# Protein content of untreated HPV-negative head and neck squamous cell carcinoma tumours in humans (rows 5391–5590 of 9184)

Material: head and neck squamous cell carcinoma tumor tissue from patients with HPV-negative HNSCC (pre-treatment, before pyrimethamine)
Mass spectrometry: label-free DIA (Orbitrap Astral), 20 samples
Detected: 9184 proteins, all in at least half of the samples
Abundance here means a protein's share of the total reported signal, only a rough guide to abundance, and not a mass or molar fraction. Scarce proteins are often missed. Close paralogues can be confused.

| Rank | Symbol | Name | Amount (ppm) | Seen in |
| --- | --- | --- | --- | --- |
| 5391 | PRKD1 | Serine/threonine-protein kinase D1 | 4.4 | 20/20 |
| 5392 | GOLT1B | Vesicle transport protein GOT1B | 4.3 | 20/20 |
| 5393 | SCRN2 | Secernin-2 | 4.3 | 20/20 |
| 5394 | SAP130 | Histone deacetylase complex subunit SAP130 | 4.3 | 20/20 |
| 5395 | ATRX | Transcriptional regulator ATRX | 4.3 | 20/20 |
| 5396 | DPY19L1 | Protein C-mannosyl-transferase DPY19L1 | 4.3 | 20/20 |
| 5397 | RENBP | N-acylglucosamine 2-epimerase | 4.3 | 20/20 |
| 5398 | SPART | Spartin | 4.3 | 20/20 |
| 5399 | DCAF1 | DDB1- and CUL4-associated factor 1 | 4.3 | 20/20 |
| 5400 | MRPS9 | Small ribosomal subunit protein uS9m | 4.3 | 20/20 |
| 5401 | CDC16 | Cell division cycle protein 16 homolog | 4.3 | 20/20 |
| 5402 | TMPRSS11E | Transmembrane protease serine 11E | 4.3 | 18/20 |
| 5403 | COMMD6 | COMM domain-containing protein 6 | 4.3 | 20/20 |
| 5404 | DAPK3 | Death-associated protein kinase 3 | 4.3 | 20/20 |
| 5405 | PTPRD | Receptor-type tyrosine-protein phosphatase delta | 4.3 | 20/20 |
| 5406 | GPC6 | Glypican-6 | 4.3 | 17/20 |
| 5407 | IKBKG | NF-kappa-B essential modulator | 4.3 | 20/20 |
| 5408 | MED13 | Mediator of RNA polymerase II transcription subunit 13 | 4.3 | 20/20 |
| 5409 | GSTM4 | Glutathione S-transferase Mu 4 | 4.3 | 20/20 |
| 5410 | ALPL | Alkaline phosphatase, tissue-nonspecific isozyme | 4.3 | 20/20 |
| 5411 | PLAUR | Urokinase plasminogen activator surface receptor | 4.3 | 20/20 |
| 5412 | NMNAT1 | Nicotinamide/nicotinic acid mononucleotide adenylyltransferase 1 | 4.3 | 20/20 |
| 5413 | SUSD2 | Sushi domain-containing protein 2 | 4.3 | 20/20 |
| 5414 | ZMYND8 | MYND-type zinc finger-containing chromatin reader ZMYND8 | 4.3 | 20/20 |
| 5415 | WDR37 | WD repeat-containing protein 37 | 4.3 | 20/20 |
| 5416 | LMAN2L | VIP36-like protein | 4.3 | 20/20 |
| 5417 | GFPT2 | Glutamine--fructose-6-phosphate aminotransferase [isomerizing] 2 | 4.3 | 20/20 |
| 5418 | NIPBL | Nipped-B-like protein | 4.3 | 20/20 |
| 5419 | RIPK2 | Receptor-interacting serine/threonine-protein kinase 2 | 4.3 | 20/20 |
| 5420 | METTL14 | N(6)-adenosine-methyltransferase non-catalytic subunit METTL14 | 4.3 | 20/20 |
| 5421 | BORCS6 | BLOC-1-related complex subunit 6 | 4.3 | 20/20 |
| 5422 | MRPL41 | Large ribosomal subunit protein mL41 | 4.3 | 20/20 |
| 5423 | SPRYD4 | SPRY domain-containing protein 4 | 4.3 | 20/20 |
| 5424 | MGP | Matrix Gla protein | 4.3 | 20/20 |
| 5425 | FAM184A | Protein FAM184A | 4.3 | 11/20 |
| 5426 | UNC119B | Protein unc-119 homolog B | 4.3 | 20/20 |
| 5427 | PTGS2 | Prostaglandin G/H synthase 2 | 4.3 | 20/20 |
| 5428 | TRIM65 | E3 ubiquitin-protein ligase TRIM65 | 4.3 | 20/20 |
| 5429 | CRLF3 | Cytokine receptor-like factor 3 | 4.3 | 20/20 |
| 5430 | ECT2 | Protein ECT2 | 4.3 | 17/20 |
| 5431 | TIMM21 | Mitochondrial import inner membrane translocase subunit Tim21 | 4.3 | 20/20 |
| 5432 | AKT1S1 | Proline-rich AKT1 substrate 1 | 4.3 | 20/20 |
| 5433 | ABCB7 | Iron-sulfur clusters transporter ABCB7, mitochondrial | 4.2 | 20/20 |
| 5434 | RGS3 | Regulator of G-protein signaling 3 | 4.2 | 20/20 |
| 5435 | SRPK2 | SRSF protein kinase 2 | 4.2 | 20/20 |
| 5436 | SHOC2 | Leucine-rich repeat protein SHOC-2 | 4.2 | 20/20 |
| 5437 | ISCA2 | Iron-sulfur cluster assembly 2 homolog, mitochondrial | 4.2 | 20/20 |
| 5438 | HEATR3 | HEAT repeat-containing protein 3 | 4.2 | 20/20 |
| 5439 | USE1 | Vesicle transport protein USE1 | 4.2 | 20/20 |
| 5440 | COMMD9 | COMM domain-containing protein 9 | 4.2 | 20/20 |
| 5441 | PLSCR3 | Phospholipid scramblase 3 | 4.2 | 20/20 |
| 5442 | GADD45GIP1 | Large ribosomal subunit protein mL64 | 4.2 | 20/20 |
| 5443 | C12orf57 | Protein C10 | 4.2 | 20/20 |
| 5444 | KCMF1 | E3 ubiquitin-protein ligase KCMF1 | 4.2 | 20/20 |
| 5445 | NEFL | Neurofilament light polypeptide | 4.2 | 19/20 |
| 5446 | TPRKB | EKC/KEOPS complex subunit TPRKB | 4.2 | 20/20 |
| 5447 | COG7 | Conserved oligomeric Golgi complex subunit 7 | 4.2 | 20/20 |
| 5448 | TAPBPL | Tapasin-related protein | 4.2 | 20/20 |
| 5449 | ARL15 | ADP-ribosylation factor-like protein 15 | 4.2 | 20/20 |
| 5450 | PLA2G15 | Lysosomal phospholipase A and acyltransferase | 4.2 | 20/20 |
| 5451 | BCKDHA | 2-oxoisovalerate dehydrogenase subunit alpha, mitochondrial | 4.2 | 20/20 |
| 5452 | NELFE | Negative elongation factor E | 4.2 | 20/20 |
| 5453 | RIOK1 | Serine/threonine-protein kinase RIO1 | 4.2 | 19/20 |
| 5454 | ANGEL2 | Protein angel homolog 2 | 4.2 | 17/20 |
| 5455 | RBM5 | RNA-binding protein 5 | 4.2 | 20/20 |
| 5456 | CSNK1E | Casein kinase I isoform epsilon | 4.2 | 20/20 |
| 5457 | AGPAT1 | 1-acyl-sn-glycerol-3-phosphate acyltransferase alpha | 4.2 | 20/20 |
| 5458 | PRIM1 | DNA primase small subunit | 4.2 | 19/20 |
| 5459 | GNPTG | N-acetylglucosamine-1-phosphotransferase subunit gamma | 4.2 | 18/20 |
| 5460 | ATG5 | Autophagy protein 5 | 4.2 | 20/20 |
| 5461 | MAOB | Amine oxidase [flavin-containing] B | 4.2 | 20/20 |
| 5462 | MRPL53 | Large ribosomal subunit protein mL53 | 4.2 | 20/20 |
| 5463 | KLC2 | Kinesin light chain 2 | 4.1 | 20/20 |
| 5464 | ARHGAP29 | Rho GTPase-activating protein 29 | 4.1 | 20/20 |
| 5465 | KLK12 | Kallikrein-12 | 4.1 | 11/20 |
| 5466 | EXOSC9 | Exosome complex component RRP45 | 4.1 | 20/20 |
| 5467 | GSTT2B | Glutathione S-transferase theta-2B | 4.1 | 20/20 |
| 5468 | MNAT1 | CDK-activating kinase assembly factor MAT1 | 4.1 | 20/20 |
| 5469 | B3GNT8 | UDP-GlcNAc:betaGal beta-1,3-N-acetylglucosaminyltransferase 8 | 4.1 | 18/20 |
| 5470 | TAOK2 | Serine/threonine-protein kinase TAO2 | 4.1 | 20/20 |
| 5471 | PKN1 | Serine/threonine-protein kinase N1 | 4.1 | 20/20 |
| 5472 | TRIM5 | Tripartite motif-containing protein 5 | 4.1 | 20/20 |
| 5473 | BMP2K | BMP-2-inducible protein kinase | 4.1 | 20/20 |
| 5474 | ANO10 | Anoctamin-10 | 4.1 | 20/20 |
| 5475 | RAB30 | Ras-related protein Rab-30 | 4.1 | 18/20 |
| 5476 | F11 | Coagulation factor XI | 4.1 | 20/20 |
| 5477 | TRAF3IP2 | E3 ubiquitin ligase TRAF3IP2 | 4.1 | 20/20 |
| 5478 | ADA2 | Adenosine deaminase 2 | 4.1 | 20/20 |
| 5479 | ARAP2 | Arf-GAP with Rho-GAP domain, ANK repeat and PH domain-containing protein 2 | 4.1 | 20/20 |
| 5480 | THBS3 | Thrombospondin-3 | 4.1 | 19/20 |
| 5481 | RRP36 | Ribosomal RNA processing protein 36 homolog | 4.1 | 19/20 |
| 5482 | SHC1 | SHC-transforming protein 1 | 4.1 | 20/20 |
| 5483 | LDAH | Lipid droplet-associated hydrolase | 4.1 | 20/20 |
| 5484 | ABTB3 | Ankyrin repeat- and BTB/POZ domain-containing protein 3 | 4.1 | 20/20 |
| 5485 | HSPA13 | Heat shock 70 kDa protein 13 | 4.1 | 20/20 |
| 5486 | CHPF | Chondroitin sulfate synthase 2 | 4.1 | 20/20 |
| 5487 | CCDC88C | Protein Daple | 4.1 | 19/20 |
| 5488 | NBEAL1 | Neurobeachin-like protein 1 | 4.1 | 20/20 |
| 5489 | LYAR | Cell growth-regulating nucleolar protein | 4.1 | 20/20 |
| 5490 | GTF2E2 | Transcription initiation factor IIE subunit beta | 4 | 20/20 |
| 5491 | CDC42BPA | Serine/threonine-protein kinase MRCK alpha | 4 | 20/20 |
| 5492 | LIMK2 | LIM domain kinase 2 | 4 | 20/20 |
| 5493 | SSNA1 | Microtubule nucleation factor SSNA1 | 4 | 20/20 |
| 5494 | POLR2J3 | DNA-directed RNA polymerase II subunit RPB11-b2 | 4 | 20/20 |
| 5495 | FCGR2B | Low affinity immunoglobulin gamma Fc region receptor II-b | 4 | 17/20 |
| 5496 | DCAF8 | DDB1- and CUL4-associated factor 8 | 4 | 20/20 |
| 5497 | USP11 | Ubiquitin carboxyl-terminal hydrolase 11 | 4 | 20/20 |
| 5498 | DHRS7B | Dehydrogenase/reductase SDR family member 7B | 4 | 20/20 |
| 5499 | BACH1 | Transcription regulator protein BACH1 | 4 | 20/20 |
| 5500 | STEAP1 | STEAP1 protein | 4 | 16/20 |
| 5501 | TSPAN14 | Tetraspanin-14 | 4 | 20/20 |
| 5502 | VPS37B | Vacuolar protein sorting-associated protein 37B | 4 | 20/20 |
| 5503 | DCAF13 | DDB1- and CUL4-associated factor 13 | 4 | 20/20 |
| 5504 | DCUN1D5 | DCN1-like protein 5 | 4 | 20/20 |
| 5505 | SETD2 | Histone-lysine N-methyltransferase SETD2 | 4 | 20/20 |
| 5506 | XPNPEP3 | Xaa-Pro aminopeptidase 3 | 4 | 20/20 |
| 5507 | SPOUT1 | 28S rRNA (uridine-N(3))-methyltransferase | 4 | 19/20 |
| 5508 | CPEB2 | Cytoplasmic polyadenylation element-binding protein 2 | 4 | 19/20 |
| 5509 | MRPS34 | Small ribosomal subunit protein mS34 | 4 | 20/20 |
| 5510 | BYSL | Bystin | 4 | 20/20 |
| 5511 | SLC27A1 | Long-chain fatty acid transport protein 1 | 4 | 20/20 |
| 5512 | DMTN | Dematin | 4 | 20/20 |
| 5513 | VEZT | Vezatin | 4 | 19/20 |
| 5514 | NUSAP1 | Nucleolar and spindle-associated protein 1 | 4 | 20/20 |
| 5515 | UBE2E2 | Ubiquitin-conjugating enzyme E2 E2 | 4 | 20/20 |
| 5516 | MAEA | E3 ubiquitin-protein transferase MAEA | 4 | 20/20 |
| 5517 | BOLA3 | BolA-like protein 3 | 4 | 20/20 |
| 5518 | PPFIBP2 | Liprin-beta-2 | 4 | 20/20 |
| 5519 | ALDH5A1 | Succinate-semialdehyde dehydrogenase, mitochondrial | 4 | 18/20 |
| 5520 | MRPS31 | Small ribosomal subunit protein mS31 | 4 | 20/20 |
| 5521 | TSR2 | Pre-rRNA-processing protein TSR2 homolog | 4 | 20/20 |
| 5522 | PCBP3 | Poly(rC)-binding protein 3 | 4 | 20/20 |
| 5523 | SLC30A9 | Proton-coupled zinc antiporter SLC30A9, mitochondrial | 4 | 20/20 |
| 5524 | FLG2 | Filaggrin-2 | 4 | 20/20 |
| 5525 | TRAPPC5 | Trafficking protein particle complex subunit 5 | 4 | 20/20 |
| 5526 | ADAM9 | Disintegrin and metalloproteinase domain-containing protein 9 | 3.9 | 20/20 |
| 5527 | LPA | Apolipoprotein(a) | 3.9 | 20/20 |
| 5528 | PIN4 | Peptidyl-prolyl cis-trans isomerase NIMA-interacting 4 | 3.9 | 20/20 |
| 5529 | PPP1R12B | Protein phosphatase 1 regulatory subunit 12B | 3.9 | 20/20 |
| 5530 | SESN3 | Sestrin-3 | 3.9 | 20/20 |
| 5531 | PAK4 | Serine/threonine-protein kinase PAK 4 | 3.9 | 20/20 |
| 5532 | AGPAT3 | 1-acyl-sn-glycerol-3-phosphate acyltransferase gamma | 3.9 | 20/20 |
| 5533 | MGAT5 | Alpha-1,6-mannosylglycoprotein 6-beta-N-acetylglucosaminyltransferase A | 3.9 | 20/20 |
| 5534 | TMEM38B | Trimeric intracellular cation channel type B | 3.9 | 14/20 |
| 5535 | SCAF11 | Protein SCAF11 | 3.9 | 20/20 |
| 5536 | ZMYM2 | Zinc finger MYM-type protein 2 | 3.9 | 20/20 |
| 5537 | GGA1 | ADP-ribosylation factor-binding protein GGA1 | 3.9 | 20/20 |
| 5538 | EIF2D | Eukaryotic translation initiation factor 2D | 3.9 | 20/20 |
| 5539 | GRHL1 | Grainyhead-like protein 1 homolog | 3.9 | 17/20 |
| 5540 | KPRP | Keratinocyte proline-rich protein | 3.9 | 19/20 |
| 5541 | DNMBP | Dynamin-binding protein | 3.9 | 20/20 |
| 5542 | RPF2 | Ribosome production factor 2 homolog | 3.9 | 20/20 |
| 5543 | COA7 | Cytochrome c oxidase assembly factor 7 | 3.9 | 20/20 |
| 5544 | CDKN2AIPNL | CDKN2AIP N-terminal-like protein | 3.9 | 20/20 |
| 5545 | LSM14B | Protein LSM14 homolog B | 3.9 | 20/20 |
| 5546 | C19orf25 | UPF0449 protein C19orf25 | 3.9 | 20/20 |
| 5547 | POLR3E | DNA-directed RNA polymerase III subunit RPC5 | 3.9 | 19/20 |
| 5548 | F8A1 | 40-kDa huntingtin-associated protein | 3.9 | 20/20 |
| 5549 | CHMP6 | Charged multivesicular body protein 6 | 3.9 | 20/20 |
| 5550 | MRPL3 | Large ribosomal subunit protein uL3m | 3.9 | 20/20 |
| 5551 | CD3E | T-cell surface glycoprotein CD3 epsilon chain | 3.9 | 19/20 |
| 5552 | FYCO1 | FYVE and coiled-coil domain-containing protein 1 | 3.9 | 20/20 |
| 5553 | SGCD | Delta-sarcoglycan | 3.9 | 20/20 |
| 5554 | ZHX1 | Zinc fingers and homeoboxes protein 1 | 3.9 | 19/20 |
| 5555 | NFXL1 | NF-X1-type zinc finger protein NFXL1 | 3.8 | 20/20 |
| 5556 | BICD1 | Protein bicaudal D homolog 1 | 3.8 | 18/20 |
| 5557 | DHX37 | Probable ATP-dependent RNA helicase DHX37 | 3.8 | 20/20 |
| 5558 | ITFG1 | T-cell immunomodulatory protein | 3.8 | 20/20 |
| 5559 | TTYH3 | Protein tweety homolog 3 | 3.8 | 20/20 |
| 5560 | C1orf174 | UPF0688 protein C1orf174 | 3.8 | 20/20 |
| 5561 | PEDS1 | Plasmanylethanolamine desaturase 1 | 3.8 | 20/20 |
| 5562 | IQGAP3 | Ras GTPase-activating-like protein IQGAP3 | 3.8 | 20/20 |
| 5563 | FAM20B | Glycosaminoglycan xylosylkinase | 3.8 | 20/20 |
| 5564 | NHLRC3 | NHL repeat-containing protein 3 | 3.8 | 20/20 |
| 5565 | AAGAB | Alpha- and gamma-adaptin-binding protein p34 | 3.8 | 20/20 |
| 5566 | NLRP2 | NACHT, LRR and PYD domains-containing protein 2 | 3.8 | 17/20 |
| 5567 | COX18 | Cytochrome c oxidase assembly protein COX18, mitochondrial | 3.8 | 14/20 |
| 5568 | CAMSAP2 | Calmodulin-regulated spectrin-associated protein 2 | 3.8 | 20/20 |
| 5569 | GOLGA7 | Golgin subfamily A member 7 | 3.8 | 20/20 |
| 5570 | PDPK1 | 3-phosphoinositide-dependent protein kinase 1 | 3.8 | 20/20 |
| 5571 | MCEMP1 | Mast cell-expressed membrane protein 1 | 3.8 | 16/20 |
| 5572 | ZMIZ1 | Zinc finger MIZ domain-containing protein 1 | 3.8 | 20/20 |
| 5573 | DSN1 | Kinetochore-associated protein DSN1 homolog | 3.8 | 19/20 |
| 5574 | ALKBH5 | RNA demethylase ALKBH5 | 3.8 | 20/20 |
| 5575 | UBAC2 | Ubiquitin-associated domain-containing protein 2 | 3.8 | 20/20 |
| 5576 | SAAL1 | Protein SAAL1 | 3.8 | 20/20 |
| 5577 | COA5 | Cytochrome c oxidase assembly factor 5 | 3.8 | 20/20 |
| 5578 | NUMBL | Numb-like protein | 3.8 | 20/20 |
| 5579 | AHSP | Alpha-hemoglobin-stabilizing protein | 3.8 | 20/20 |
| 5580 | CNPY4 | Protein canopy homolog 4 | 3.8 | 20/20 |
| 5581 | CFDP1 | Craniofacial development protein 1 | 3.8 | 20/20 |
| 5582 | ARMCX3 | Armadillo repeat-containing X-linked protein 3 | 3.8 | 19/20 |
| 5583 | MAMDC2 | MAM domain-containing protein 2 | 3.8 | 16/20 |
| 5584 | TGFB1 | Transforming growth factor beta-1 proprotein | 3.8 | 20/20 |
| 5585 | RAB4A | Ras-related protein Rab-4A | 3.8 | 20/20 |
| 5586 | NEDD1 | Protein NEDD1 | 3.8 | 20/20 |
| 5587 | WWP1 | NEDD4-like E3 ubiquitin-protein ligase WWP1 | 3.8 | 20/20 |
| 5588 | FERRY3 | Ferry endosomal RAB5 effector complex subunit 3 | 3.8 | 18/20 |
| 5589 | SORL1 | Sortilin-related receptor | 3.8 | 20/20 |
| 5590 | EIF1B | Eukaryotic translation initiation factor 1b | 3.8 | 18/20 |